Q59H77 T-complex protein 1 subunit gamma, Homo sapiens

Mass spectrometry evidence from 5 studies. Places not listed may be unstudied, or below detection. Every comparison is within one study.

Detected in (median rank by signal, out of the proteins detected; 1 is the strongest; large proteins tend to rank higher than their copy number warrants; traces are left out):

  liver microtissues — rank 120 of 1300 (1 study)
  craniopharyngioma — rank 300 of 5300 (1 study)
  coronary artery smooth muscle cells — rank 260 of 3600 (2 studies, 240 to 280)

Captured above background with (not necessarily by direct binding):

  GFP-WDR34 wild type pull-down vs GFP alone [GFP-Trap pull-downs from human RPE1 WDR34 knockout cells stably expressing GFP-tagged proteins]: 2.2x (n=2)